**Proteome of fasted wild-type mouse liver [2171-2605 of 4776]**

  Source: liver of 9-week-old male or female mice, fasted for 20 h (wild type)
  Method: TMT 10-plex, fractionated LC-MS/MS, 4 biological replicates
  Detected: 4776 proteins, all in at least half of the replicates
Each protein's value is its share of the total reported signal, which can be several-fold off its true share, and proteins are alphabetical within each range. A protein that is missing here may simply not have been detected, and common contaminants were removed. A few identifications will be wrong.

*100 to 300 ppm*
  Akap13 [E9Q394]
  Nt5c [Q9JM14]
  Tmem214 [Q8BM55]

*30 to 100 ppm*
  Abca1 [P41233]
  Abcg2 [Q7TMS5]
  Abhd16a [Q9Z1Q2]
  Abraxas2 [Q3TCJ1]
  Acad12 [D3Z7X0]
  Acot4 [Q8BWN8]
  Afg3l1 [Q920A7]
  Aftph [Q80WT5]
  Agfg1 [Q8K2K6]
  Ago2 [Q8CJG0]
  Agpat2 [Q8K3K7]
  Akr1c12 [Q9JLI0]
  Akt2 [Q60823]
  Alcam [Q61490]
  Apoo [Q9DCZ4]
  Aqp1 [Q02013]
  Araf [P04627]
  Arf4 [P61750]
  Arf6 [P62331]
  Arfgap1 [Q9EPJ9]
  Arhgap17 [Q3UIA2]
  Arhgap35 [Q91YM2]
  Arhgef1 [Q61210]
  Arhgef7 [Q9ES28]
  Arl3 [Q9WUL7]
  Arrb1 [Q8BWG8]
  Arvcf [P98203]
  Asrgl1 [Q8C0M9]
  Atg16l1 [Q8C0J2]
  Atox1 [O08997]
  Atp1b3 [P97370]
  Atp5mf [P56135]
  Atp5mj [P56379]
  Atp6v0a1 [Q9Z1G4]
  Atp6v0d1 [P51863]
  Babam1 [Q3UI43]
  Babam2 [Q8K3W0]
  Bclaf1 [Q8K019]
  Bdh2 [Q8JZV9]
  Bgn [P28653]
  Birc6 [O88738]
  Bpgm [P15327]
  Brcc3 [P46737]
  Btd [Q8CIF4]
  Btf3 [Q64152]
  Btf3l4 [Q9CQH7]
  Ca1 [P13634]
  Ca14 [Q9WVT6]
  Cab39l [Q9DB16]
  Capns1 [O88456]
  Capza2 [P47754]
  Casp3 [P70677]
  Casp6 [O08738]
  Ccdc25 [Q78PG9]
  Cd38 [P56528]
  Cd47 [Q61735]
  Cda [P56389]
  Cdc42ep4 [Q9JM96]
  Ceacam1 [P31809]
  Cert1 [Q9EQG9]
  Cfhr4 [E9Q8B5]
  Chkb [O55229]
  Chmp1b1 [Q99LU0]
  Cmah [Q61419]
  Cmc2 [Q8K199]
  Cnot3 [Q8K0V4]
  Coa3 [Q9D2R6]
  Cog4 [Q8R1U1]
  Col4a1 [P02463]
  Col4a2 [P08122]
  Commd2 [Q8BXC6]
  Comtd1 [Q8BIG7]
  Copz1 [P61924]
  Creg1 [O88668]
  Creld2 [Q9CYA0]
  Crip1 [P63254]
  Crkl [P47941]
  Csnk2b [P67871]
  Cstf2 [Q8BIQ5]
  Cutc [Q9D8X1]
  Cyp4f14 [Q9EP75]
  Cyrib [Q921M7]
  Dcn [P28654]
  Dcps [Q9DAR7]
  Dcun1d1 [Q9QZ73]
  Ddx39a [Q8VDW0]
  Dhcr7 [O88455]
  Dhodh [O35435]
  Dhrs11 [Q3U0B3]
  Dhx29 [Q6PGC1]
  Dhx36 [Q8VHK9]
  Diablo [Q9JIQ3]
  Dis3 [Q9CSH3]
  Dnajb11 [Q99KV1]
  Dnajb6 [O54946]
  Drg2 [Q9QXB9]
  Dtnb [O70585]
  Dus3l [Q91XI1]
  Dusp3 [Q9D7X3]
  Dut [Q9CQ43]
  Ears2 [Q9CXJ1]
  Edc4 [Q3UJB9]
  Efhd2 [Q9D8Y0]
  Efl1 [Q8C0D5]
  Eif2b2 [Q99LD9]
  Eif2d [Q61211]
  Eif2s3y [Q9Z0N2]
  Eif4e [P63073]
  Eif4g3 [Q80XI3]
  Elp1 [Q7TT37]
  Elp2 [Q91WG4]
  Emc10 [Q3TAS6]
  Eps15 [P42567]
  Errfi1 [Q99JZ7]
  Esyt2 [Q3TZZ7]
  Exoc1 [Q8R3S6]
  Exoc7 [O35250]
  Exosc6 [Q8BTW3]
  F10 [O88947]
  F5 [O88783]
  Fam234a [Q8C0Z1]
  Fam98a [Q3TJZ6]
  Fam98c [E9PYD1]
  Fbn1 [Q61554]
  Fcho2 [Q3UQN2]
  Fermt3 [Q8K1B8]
  Fhl1 [P97447]
  Fmo3 [P97501]
  Fn3k [Q9ER35]
  Ftl1 [P29391]
  Fus [P56959]
  Gadd45gip1 [Q9CR59]
  Galm [Q8K157]
  Ganc [Q8BVW0]
  Gatb [Q99JT1]
  Gba1 [P17439]
  Gbf1 [Q6DFZ1]
  Gbp7 [Q91Z40]
  Gchfr [P99025]
  Gcsh [Q91WK5]
  Get4 [Q9D1H7]
  Gfpt1 [P47856]
  Ggt5 [Q9Z2A9]
  Glrx [Q9QUH0]
  Gm4951 [Q3UED7]
  Gmpr2 [Q99L27]
  Gng12 [Q9DAS9]
  Gopc [Q8BH60]
  Gpx3 [P46412]
  Gtf2i [Q9ESZ8]
  Gtpbp1 [O08582]
  H1-0 [P10922]
  H2ac25 [Q8BFU2]
  Hacd3 [Q8K2C9]
  Hax1 [O35387]
  Hcls1 [P49710]
  Hdac6 [Q9Z2V5]
  Hectd3 [Q3U487]
  Herc4 [Q6PAV2]
  Hexb [P20060]
  Hmgcs1 [Q8JZK9]
  Hnrnph1 [O35737]
  Hp1bp3 [Q3TEA8]
  Hspa14 [Q99M31]
  Iba57 [Q8CAK1]
  Ifi211 [P0DOV1]
  Ifi35 [Q9D8C4]
  Ifit1 [Q64282]
  Igfbp4 [P47879]
  Ighv1-81 [A0A075B5Y4]
  Igkv6-20 [A0A140T8P2]
  Ik [Q9Z1M8]
  Ipo7 [Q9EPL8]
  Isoc2a [P85094]
  Kif1b [Q60575]
  Kpna1 [Q60960]
  Kpna2 [P52293]
  Kras [P32883]
  L3hypdh [Q9CXA2]
  Lars2 [Q8VDC0]
  Lclat1 [Q3UN02]
  Lias [Q99M04]
  Lims1 [Q99JW4]
  Lpin2 [Q99PI5]
  Lrg1 [Q91XL1]
  Lrrc40 [Q9CRC8]
  Lrrfip2 [Q91WK0]
  Lsm14b [Q8CGC4]
  Lss [Q8BLN5]
  Mad1l1 [Q9WTX8]
  Magt1 [Q9CQY5]
  Maip1 [Q8BHE8]
  Man2b2 [O54782]
  Manba [Q8K2I4]
  Maoa [Q64133]
  Map2k2 [Q63932]
  Mapre1 [Q61166]
  Mbd2 [Q9Z2E1]
  Mcrip1 [Q3UGS4]
  Mcrip2 [Q9CQB2]
  Mcts1 [Q9DB27]
  Mib1 [Q80SY4]
  Mindy1 [Q76LS9]
  Mrpl13 [Q9D1P0]
  Mrpl17 [Q9D8P4]
  Mrpl19 [Q9D338]
  Mrpl2 [Q9D773]
  Mrpl22 [Q8BU88]
  Mrpl27 [Q99N92]
  Mrpl3 [Q99N95]
  Mrpl37 [Q921S7]
  Mrpl38 [Q8K2M0]
  Mrpl39 [Q9JKF7]
  Mrpl41 [Q9CQN7]
  Mrpl44 [Q9CY73]
  Mrpl45 [Q9D0Q7]
  Mrpl50 [Q8VDT9]
  Mrps18b [Q99N84]
  Mrps2 [Q924T2]
  Mrps27 [Q8BK72]
  Mrps34 [Q9JIK9]
  Mrps5 [Q99N87]
  Mrps7 [Q80X85]
  Msrb2 [Q78J03]
  Mthfsl [L7N466]
  Mtif3 [Q9CZD5]
  Mtpap [Q9D0D3]
  Mug2 [P28666]
  Naga [Q9QWR8]
  Nap1l4 [Q78ZA7]
  Nck1 [Q99M51]
  Nckap1 [P28660]
  Ndufa3 [Q9CQ91]
  Ndufb1 [P0DN34]
  Ndufb3 [Q9CQZ6]
  Ndufb4 [Q9CQC7]
  Ndufb5 [Q9CQH3]
  Ndufc2 [Q9CQ54]
  Ndufv3 [Q8BK30]
  Necap1 [Q9CR95]
  Nfia [Q02780]
  Ngly1 [Q9JI78]
  Nherf2 [Q9JHL1]
  Nhsl3 [A2A7S8]
  Nid1 [P10493]
  Nif3l1 [Q9EQ80]
  Nlrx1 [Q3TL44]
  Nmnat3 [Q99JR6]
  Nnmt [O55239]
  Nosip [Q9D6T0]
  Npc2 [Q9Z0J0]
  Npl [Q9DCJ9]
  Nqo1 [Q64669]
  Nt5e [Q61503]
  Nudt21 [Q9CQF3]
  Ogt [Q8CGY8]
  Opa3 [Q505D7]
  Osbpl9 [A2A8Z1]
  Osgep [Q8BWU5]
  Oxsr1 [Q6P9R2]
  Ig kappa chain V-II region 26-10 (P01631)
  Parl [Q5XJY4]
  Parp4 [E9PYK3]
  Pcna [P17918]
  Pdap1 [Q3UHX2]
  Pex16 [Q91XC9]
  Pex26 [Q8BGI5]
  Pex3 [Q9QXY9]
  Pfdn1 [Q9CWM4]
  Pgghg [Q8BP56]
  Phkb [Q7TSH2]
  Pi4ka [E9Q3L2]
  Plcg1 [Q62077]
  Plekha5 [E9Q6H8]
  Plvap [Q91VC4]
  Ppat [Q8CIH9]
  Ppcs [Q8VDG5]
  Ppp1r21 [Q3TDD9]
  Ppp6c [Q9CQR6]
  Ppp6r3 [Q922D4]
  Prkra [Q9WTX2]
  Prune1 [Q8BIW1]
  Prxl2b [Q9DB60]
  Pspc1 [Q8R326]
  Ptpmt1 [Q66GT5]
  Ptpn12 [P35831]
  Ptprd [Q64487]
  Uncharacterized protein C1orf50 homolog (Q5EBG8)
  UPF0688 protein C1orf174 homolog (Q80WR5)
  UPF0598 protein C8orf82 homolog (Q8VE95)
  Protein C19orf12 homolog (Q8WUR0)
  Qki [Q9QYS9]
  QNG1 [G3X8U3]
  Rab3gap2 [Q8BMG7]
  Rab5b [P61021]
  Rabep1 [O35551]
  Rac1 [P63001]
  Ralb [Q9JIW9]
  Rap1gds1 [E9Q912]
  Rbbp9 [O88851]
  Rbm10 [Q99KG3]
  Rbm26 [Q6NZN0]
  Rbmx [Q9WV02]
  Rbpms2 [Q8VC52]
  Rdh9 [Q8K5C8]
  Reep3 [Q99KK1]
  Reep6 [Q9JM62]
  Rela [Q04207]
  Reps1 [O54916]
  Rheb [Q921J2]
  Rhog [P84096]
  Rhot1 [Q8BG51]
  Rhot2 [Q8JZN7]
  Rnf14 [Q9JI90]
  Rnmt [Q9D0L8]
  Rpe [Q8VEE0]
  Rpl14 [Q9CR57]
  Rpl19 [P84099]
  Rps15 [P62843]
  Rps26 [P62855]
  Rps27 [Q6ZWU9]
  Rras [P10833]
  Rras2 [P62071]
  Rrp9 [Q91WM3]
  Rtn4ip1 [Q924D0]
  Rufy1 [Q8BIJ7]
  Rufy3 [Q9D394]
  S100a6 [P14069]
  Sars2 [Q9JJL8]
  Sart1 [Q9Z315]
  Scyl1 [Q9EQC5]
  Sec24b [Q80ZX0]
  Sel1l [Q9Z2G6]
  Selenop [P70274]
  Sephs1 [Q8BH69]
  Septin4 [P28661]
  Serf2 [P84102]
  Serpina1b [P22599]
  Serpina3n [Q91WP6]
  Serpind1 [P49182]
  Serpinf1 [P97298]
  Serpinh1 [P19324]
  Setd3 [Q91WC0]
  Sfxn5 [Q925N0]
  Sh3bgrl3 [Q91VW3]
  Shfl [Q8CAK3]
  Shroom2 [A2ALU4]
  Slc16a7 [O70451]
  Slc22a1 [O08966]
  Slc25a21 [Q8BZ09]
  Slc25a42 [Q8R0Y8]
  Slc25a45 [Q8CFJ7]
  Slc67a1 [Q78KK3]
  Slc7a2 [P18581]
  Smarca2 [Q6DIC0]
  Smarce1 [O54941]
  Snap29 [Q9ERB0]
  Snrpd2 [P62317]
  Snrpd3 [P62320]
  Snrpe [P62305]
  Snrpg [P62309]
  Snx4 [Q91YJ2]
  Snx9 [Q91VH2]
  Spg7 [Q3ULF4]
  Srrm1 [Q52KI8]
  Srsf2 [Q62093]
  Srsf4 [Q8VE97]
  Srsf9 [Q9D0B0]
  Stab1 [Q8R4Y4]
  Stam [P70297]
  Stard5 [Q9EPQ7]
  Steap3 [Q8CI59]
  Stk24 [Q99KH8]
  Stx16 [Q8BVI5]
  Stxbp2 [Q64324]
  Sugt1 [Q9CX34]
  Susd2 [Q9DBX3]
  Tagln [P37804]
  Tap2 [P36371]
  Tbca [P48428]
  Tfrc [Q62351]
  Tgfbi [P82198]
  Tha1 [Q6XPS7]
  Thoc1 [Q8R3N6]
  Thrsp [Q62264]
  Tial1 [P70318]
  Timm21 [Q8CCM6]
  Timm9 [Q9WV98]
  Timmdc1 [Q8BUY5]
  Tmco1 [Q921L3]
  Tmem38b [Q9DAV9]
  Tnc [Q80YX1]
  Tomm34 [Q9CYG7]
  Tpd52 [Q62393]
  Tppp [Q7TQD2]
  Tprkb [Q8QZZ7]
  Trappc13 [Q3TIR1]
  Trir [Q9D735]
  Tsg101 [Q61187]
  Tsnax [Q9QZE7]
  Tssc4 [Q9JHE7]
  Tstd1 [E9PY03]
  Tstd3 [Q9D0B5]
  Ttc7a [Q8BGB2]
  Txlna [Q6PAM1]
  U2af1 [Q9D883]
  U2surp [Q6NV83]
  Uap1l1 [Q3TW96]
  Uba5 [Q8VE47]
  Ube2g2 [P60605]
  Ube2m [P61082]
  Ube2z [Q3UE37]
  Ubqln1 [Q8R317]
  Ubr3 [Q5U430]
  Ugt2b35 [Q8BJL9]
  Ugt3a1 [Q3UP75]
  Usp15 [Q8R5H1]
  Vamp8 [O70404]
  Vbp1 [P61759]
  Vps18 [Q8R307]
  Vps45 [P97390]
  Wbp11 [Q923D5]
  Wdr13 [Q91V09]
  Xpnpep3 [B7ZMP1]
  Xrcc5 [P27641]
  Xrcc6 [P23475]
  Ythdf2 [Q91YT7]
  Zbtb20 [Q8K0L9]
  Zfr [O88532]
  Zfyve19 [Q9DAZ9]
  Znf598 [Q80YR4]
  Znf638 [Q61464]